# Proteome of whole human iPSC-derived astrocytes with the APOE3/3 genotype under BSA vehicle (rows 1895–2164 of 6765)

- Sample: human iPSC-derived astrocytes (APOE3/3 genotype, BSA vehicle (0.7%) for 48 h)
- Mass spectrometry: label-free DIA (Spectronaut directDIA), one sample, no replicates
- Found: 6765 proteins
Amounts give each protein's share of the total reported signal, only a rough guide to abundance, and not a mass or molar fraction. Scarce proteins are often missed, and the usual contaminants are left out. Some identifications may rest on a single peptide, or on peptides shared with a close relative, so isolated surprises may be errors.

gene	description	abundance (ppm)
PLAA	Phospholipase A-2-activating protein	73
AASS	Alpha-aminoadipic semialdehyde synthase, mitochondrial	72
PLXNB2	Plexin-B2	72
USP13	Ubiquitin carboxyl-terminal hydrolase 13	72
FNBP1L	Formin-binding protein 1-like	72
EPS15	Epidermal growth factor receptor substrate 15	72
SLC35C1	GDP-fucose transporter 1	72
HERC2	E3 ubiquitin-protein ligase HERC2	72
DKK3	Dickkopf-related protein 3	72
ERLEC1	Endoplasmic reticulum lectin 1	72
ZC2HC1A	Zinc finger C2HC domain-containing protein 1A	72
EPB41L2	Band 4.1-like protein 2	72
LARP1	La-related protein 1	72
CDC37	Hsp90 co-chaperone Cdc37	72
NT5C2	Cytosolic purine 5'-nucleotidase	72
PPOX	Protoporphyrinogen oxidase	72
SNX2	Sorting nexin-2	72
SEPTIN8	Septin-8	72
LANCL1	Glutathione S-transferase LANCL1	72
MAP4	Microtubule-associated protein 4	72
ELMOD2	ELMO domain-containing protein 2	72
EPHA4	Ephrin type-A receptor 4	72
SBDS	Ribosome maturation protein SBDS	72
RDH13	Retinol dehydrogenase 13	71
EXOC4	Exocyst complex component 4	71
CDH2	Cadherin-2	71
PRKAR2B	cAMP-dependent protein kinase type II-beta regulatory subunit	71
MCCC1	Methylcrotonoyl-CoA carboxylase subunit alpha, mitochondrial	71
RHOG	Rho-related GTP-binding protein RhoG	71
CSNK2A2	Casein kinase II subunit alpha'	71
LRRC8A	Volume-regulated anion channel subunit LRRC8A	71
QSOX1	Sulfhydryl oxidase 1	71
ANTXR2	Anthrax toxin receptor 2	71
C1QTNF5	Complement C1q tumor necrosis factor-related protein 5	71
KCNMA1	Calcium-activated potassium channel subunit alpha-1	71
SMN1	Survival motor neuron protein	71
VPS33A	Vacuolar protein sorting-associated protein 33A	71
GPS1	COP9 signalosome complex subunit 1	71
SSRP1	FACT complex subunit SSRP1	71
MPC2	Mitochondrial pyruvate carrier 2	70
MAN2C1	Alpha-mannosidase 2C1	70
L2HGDH	L-2-hydroxyglutarate dehydrogenase, mitochondrial	70
CYRIB	CYFIP-related Rac1 interactor B	70
PPP1R12A	Protein phosphatase 1 regulatory subunit 12A	70
GPN3	GPN-loop GTPase 3	70
MRPL9	Large ribosomal subunit protein bL9m	70
SLC38A10	Solute carrier family 38 member 10	70
CTNNBL1	Beta-catenin-like protein 1	70
MRPS16	Small ribosomal subunit protein bS16m	70
ZBTB21	Zinc finger and BTB domain-containing protein 21	70
ZFPL1	Zinc finger protein-like 1	70
DTNA	Dystrobrevin alpha	70
ATP6V0C	V-type proton ATPase 16 kDa proteolipid subunit c	70
RRP1	Ribosomal RNA processing protein 1 homolog A	70
CUL1	Cullin-1	70
TMEM165	Putative divalent cation/proton antiporter TMEM165	70
TIMMDC1	Complex I assembly factor TIMMDC1, mitochondrial	70
CYBRD1	Plasma membrane ascorbate-dependent reductase CYBRD1	70
NFKB1	Nuclear factor NF-kappa-B p105 subunit	70
PLIN2	Perilipin-2	70
PSMC5	26S proteasome regulatory subunit 8	69
SMARCC2	SWI/SNF complex subunit SMARCC2	69
SEC63	Translocation protein SEC63 homolog	69
INF2	Inverted formin-2	69
MAP2K2	Dual specificity mitogen-activated protein kinase kinase 2	69
CYFIP1	Cytoplasmic FMR1-interacting protein 1	69
FIP1L1	Pre-mRNA 3'-end-processing factor FIP1	69
ATP5F1E	ATP synthase F(1) complex subunit epsilon, mitochondrial	69
GFPT2	Glutamine--fructose-6-phosphate aminotransferase [isomerizing] 2	69
NUP210	Nuclear pore membrane glycoprotein 210	69
PI4K2B	Phosphatidylinositol 4-kinase type 2-beta	69
CALB1	Calbindin	69
GNPTG	N-acetylglucosamine-1-phosphotransferase subunit gamma	69
CAV2	Caveolin-2	69
NMNAT1	Nicotinamide/nicotinic acid mononucleotide adenylyltransferase 1	69
LUC7L3	Luc7-like protein 3	69
CAPZA2	F-actin-capping protein subunit alpha-2	69
PPIL4	Peptidyl-prolyl cis-trans isomerase-like 4	69
BRI3	Membrane protein BRI3	69
PHF5A	PHD finger-like domain-containing protein 5A	69
FAM120A	Constitutive coactivator of PPAR-gamma-like protein 1	69
CCDC6	Coiled-coil domain-containing protein 6	69
PUM3	Pumilio homolog 3	69
UBR4	E3 ubiquitin-protein ligase UBR4	69
DGUOK	Deoxyguanosine kinase, mitochondrial	69
CNN3	Calponin-3	69
RIC8A	Chaperone Ric-8A	69
RRAS2	Ras-related protein R-Ras2	69
EIF3J	Eukaryotic translation initiation factor 3 subunit J	69
CDC5L	Cell division cycle 5-like protein	69
ATAD1	Outer mitochondrial transmembrane helix translocase	68
PLCD3	1-phosphatidylinositol 4,5-bisphosphate phosphodiesterase delta-3	68
RAI14	Ankycorbin	68
CLN3	Battenin	68
VPS26A	Vacuolar protein sorting-associated protein 26A	68
NID2	Nidogen-2	68
TBC1D10A	TBC1 domain family member 10A	68
SKIC8	Superkiller complex protein 8	68
POGLUT1	Protein O-glucosyltransferase 1	68
DDB2	DNA damage-binding protein 2	68
CP	Ceruloplasmin	68
PIGT	GPI-anchor transamidase component PIGT	68
POLDIP2	Polymerase delta-interacting protein 2	68
ATP6V1H	V-type proton ATPase subunit H	68
OSBPL5	Oxysterol-binding protein-related protein 5	68
AGPAT3	1-acyl-sn-glycerol-3-phosphate acyltransferase gamma	68
CMTM6	CKLF-like MARVEL transmembrane domain-containing protein 6	68
TSC22D1	TSC22 domain family protein 1	68
AKT1	RAC-alpha serine/threonine-protein kinase	68
RALBP1	RalA-binding protein 1	68
ENDOG	Endonuclease G, mitochondrial	68
DHCR7	7-dehydrocholesterol reductase	68
ESD	S-formylglutathione hydrolase	68
BRD3	Bromodomain-containing protein 3	67
SRRM1	Serine/arginine repetitive matrix protein 1	67
MGAT2	Alpha-1,6-mannosyl-glycoprotein 2-beta-N-acetylglucosaminyltransferase	67
KDELR1	ER lumen protein-retaining receptor 1	67
MLF2	Myeloid leukemia factor 2	67
NUP37	Nucleoporin Nup37	67
ACTL6A	Actin-like protein 6A	67
RP2	Protein XRP2	67
MRPS25	Small ribosomal subunit protein mS25	67
PTGES	Prostaglandin E synthase	67
COQ9	Ubiquinone biosynthesis protein COQ9, mitochondrial	67
PPP1R7	Protein phosphatase 1 regulatory subunit 7	67
IK	Protein Red	67
PSMD3	26S proteasome non-ATPase regulatory subunit 3	67
COL5A3	Collagen alpha-3(V) chain	67
DLG1	Disks large homolog 1	67
LRIG1	Leucine-rich repeats and immunoglobulin-like domains protein 1	67
DDX5	Probable ATP-dependent RNA helicase DDX5	67
LRP10	Low-density lipoprotein receptor-related protein 10	67
RBM25	RNA-binding protein 25	67
PPIG	Peptidyl-prolyl cis-trans isomerase G	67
MRPL23	Large ribosomal subunit protein uL23m	67
GGT1	Glutathione hydrolase 1 proenzyme	67
VAPB	Vesicle-associated membrane protein-associated protein B/C	67
PPP1R10	Serine/threonine-protein phosphatase 1 regulatory subunit 10	67
CEMIP2	Cell surface hyaluronidase CEMIP2	67
DDT	D-dopachrome decarboxylase	67
DNAJC5	DnaJ homolog subfamily C member 5	67
MRPS12	Small ribosomal subunit protein uS12m	67
PNPT1	Polyribonucleotide nucleotidyltransferase 1, mitochondrial	67
RAB34	Ras-related protein Rab-34	66
PPP3CB	Serine/threonine-protein phosphatase 2B catalytic subunit beta isoform	66
FLRT3	Leucine-rich repeat transmembrane protein FLRT3	66
MRPS24	Small ribosomal subunit protein uS3m	66
TEX2	Testis-expressed protein 2	66
CAPG	Macrophage-capping protein	66
FSTL1	Follistatin-related protein 1	66
TMLHE	Trimethyllysine dioxygenase, mitochondrial	66
RAD23A	UV excision repair protein RAD23 homolog A	66
AFG2B	ATPase family gene 2 protein homolog B	66
MTCH1	Mitochondrial carrier homolog 1	66
UQCC1	Ubiquinol-cytochrome c reductase complex assembly factor 1	66
NDUFV2	NADH dehydrogenase [ubiquinone] flavoprotein 2, mitochondrial	66
MFSD11	UNC93-like protein MFSD11	66
C1GALT1	Glycoprotein-N-acetylgalactosamine 3-beta-galactosyltransferase 1	66
SIL1	Nucleotide exchange factor SIL1	66
ITGB8	Integrin beta-8	66
XRCC1	DNA repair protein XRCC1	66
MRPL4	Large ribosomal subunit protein uL4m	66
DUT	Deoxyuridine 5'-triphosphate nucleotidohydrolase, mitochondrial	66
CCDC51	Mitochondrial potassium channel	66
PPT1	Palmitoyl-protein thioesterase 1	65
GNL2	Nucleolar GTP-binding protein 2	65
KIDINS220	Kinase D-interacting substrate of 220 kDa	65
NUP98	Nuclear pore complex protein Nup98-Nup96	65
GPKOW	G-patch domain and KOW motifs-containing protein	65
NFIX	Nuclear factor 1 X-type	65
GIGYF2	GRB10-interacting GYF protein 2	65
CRELD1	Protein disulfide isomerase CRELD1	65
HPRT1	Hypoxanthine-guanine phosphoribosyltransferase	65
MAVS	Mitochondrial antiviral-signaling protein	65
PRTFDC1	Phosphoribosyltransferase domain-containing protein 1	65
NCKAP1	Nck-associated protein 1	65
LYRM1	LYR motif-containing protein 1	65
FAP	Prolyl endopeptidase FAP	65
TMEM14C	Transmembrane protein 14C	65
TPR	Nucleoprotein TPR	65
CDK9	Cyclin-dependent kinase 9	65
MFAP2	Microfibrillar-associated protein 2	65
OXSR1	Serine/threonine-protein kinase OSR1	65
PES1	Pescadillo homolog	65
RBM12B	RNA-binding protein 12B	65
AGA	N(4)-(beta-N-acetylglucosaminyl)-L-asparaginase	65
XPNPEP3	Xaa-Pro aminopeptidase 3	65
EXOC5	Exocyst complex component 5	65
SUMF1	Formylglycine-generating enzyme	64
ARL15	ADP-ribosylation factor-like protein 15	64
RREB1	Ras-responsive element-binding protein 1	64
BRD4	Bromodomain-containing protein 4	64
COTL1	Coactosin-like protein	64
SYNE3	Nesprin-3	64
PIGU	GPI-anchor transamidase component PIGU	64
SLC25A12	Electrogenic aspartate/glutamate antiporter SLC25A12, mitochondrial	64
AMFR	E3 ubiquitin-protein ligase AMFR	64
BACC1	BPTF-associated chromatin complex component 1	64
HLTF	Helicase-like transcription factor	64
PA2G4	Proliferation-associated protein 2G4	64
DENND4C	DENN domain-containing protein 4C	64
OGDHL	2-oxoglutarate dehydrogenase-like, mitochondrial	64
VPS36	Vacuolar protein-sorting-associated protein 36	64
NDUFB3	NADH dehydrogenase [ubiquinone] 1 beta subcomplex subunit 3	64
PEG10	Retrotransposon-derived protein PEG10	64
GPM6B	Neuronal membrane glycoprotein M6-b	64
SH3BGRL	Adapter SH3BGRL	64
NUP153	Nuclear pore complex protein Nup153	64
MOV10	Helicase MOV-10	64
ST13	Hsc70-interacting protein	64
VPS29	Vacuolar protein sorting-associated protein 29	64
AP3M1	AP-3 complex subunit mu-1	64
APBB2	Amyloid beta precursor protein binding family B member 2	64
LRRC1	Leucine-rich repeat-containing protein 1	64
KNL1	Outer kinetochore KNL1 complex subunit KNL1	64
TSPAN4	Tetraspanin-4	64
ECHDC1	Ethylmalonyl-CoA decarboxylase	64
HLA-H	Putative HLA class I histocompatibility antigen, alpha chain H	64
MPHOSPH10	U3 small nucleolar ribonucleoprotein protein MPP10	64
GLDC	Glycine dehydrogenase (decarboxylating), mitochondrial	64
FHL2	Four and a half LIM domains protein 2	64
HDAC2	Histone deacetylase 2	64
FERMT2	Fermitin family homolog 2	64
MMP2	72 kDa type IV collagenase	63
TPD52L1	Tumor protein D53	63
TMEM119	Transmembrane protein 119	63
MRPS18B	Small ribosomal subunit protein mS40	63
SNRNP40	U5 small nuclear ribonucleoprotein 40 kDa protein	63
PTGR3	Prostaglandin reductase 3	63
DHODH	Dihydroorotate dehydrogenase (quinone), mitochondrial	63
PEAK1	Inactive tyrosine-protein kinase PEAK1	63
DENND5A	DENN domain-containing protein 5A	63
GGH	Gamma-glutamyl hydrolase	63
CHP1	Calcineurin B homologous protein 1	63
LAP3	Cytosol aminopeptidase	63
PCMT1	Protein-L-isoaspartate(D-aspartate) O-methyltransferase	63
CC2D1A	Coiled-coil and C2 domain-containing protein 1A	63
NCK1	SH2/SH3 adapter protein NCK1	63
STXBP3	Syntaxin-binding protein 3	63
MAP1LC3B2/MAP1LC3B	Microtubule-associated protein 1 light chain 3 beta 2	63
STAU1	Double-stranded RNA-binding protein Staufen homolog 1	63
RPRD1B	Regulation of nuclear pre-mRNA domain-containing protein 1B	63
ADAMTS14	A disintegrin and metalloproteinase with thrombospondin motifs 14	63
FARSB	Phenylalanine--tRNA ligase beta subunit	63
LRRC40	Leucine-rich repeat-containing protein 40	63
C16orf96	Uncharacterized protein C16orf96	63
CISD3	CDGSH iron-sulfur domain-containing protein 3, mitochondrial	63
FBXL20	F-box/LRR-repeat protein 20	63
ATP1B1	Sodium/potassium-transporting ATPase subunit beta-1	63
MXRA5	Matrix-remodeling-associated protein 5	62
DERL2	Derlin-2	62
BRCC3	Lys-63-specific deubiquitinase BRCC36	62
ASS1	Argininosuccinate synthase	62
DHX32	Putative pre-mRNA-splicing factor ATP-dependent RNA helicase DHX32	62
SCRIB	Protein scribble homolog	62
DNM3	Dynamin-3	62
UMPS	Uridine 5'-monophosphate synthase	62
RAB1A	Ras-related protein Rab-1A	62
ALG2	Alpha-1,3/1,6-mannosyltransferase ALG2	62
MAT2A	S-adenosylmethionine synthase isoform type-2	62
BZW2	eIF5-mimic protein 1	62
CPS1	Carbamoyl-phosphate synthase [ammonia], mitochondrial	62
TOMM7	Mitochondrial import receptor subunit TOM7 homolog	62
RPS15	Small ribosomal subunit protein uS19	62
UBE2N	Ubiquitin-conjugating enzyme E2 N	62
FOLR1	Folate receptor alpha	62
YIPF3	Protein YIPF3	62
HMGCS1	Hydroxymethylglutaryl-CoA synthase, cytoplasmic	62
IMPA1	Inositol monophosphatase 1	62
ACBD3	Golgi resident protein GCP60	62